Chlamydomonas reinhardtii CHLRE_16g680700v5, Uncharacterized protein

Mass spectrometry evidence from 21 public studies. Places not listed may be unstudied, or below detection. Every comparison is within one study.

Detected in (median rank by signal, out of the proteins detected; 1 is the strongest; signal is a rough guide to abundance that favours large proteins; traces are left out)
- cultured cells  no. 770 of 2600 (19 studies, middle half 580 to 920)

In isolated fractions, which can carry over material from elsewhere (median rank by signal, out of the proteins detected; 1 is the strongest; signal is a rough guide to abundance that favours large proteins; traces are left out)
- cilia  no. 280 of 1100 (1 study)
- cultured cells, membranes  no. 380 of 1800 (1 study)

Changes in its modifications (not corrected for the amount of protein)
- S268 phosphorylation (CHLRE_16g680700v5): high light for 24 h vs normal light [Chlamydomonas reinhardtii cells grown photoautotrophically in TP medium (strains CC-124, CC-125 and CC-4375 IFT46::YFP)]: 2× lower (n=12)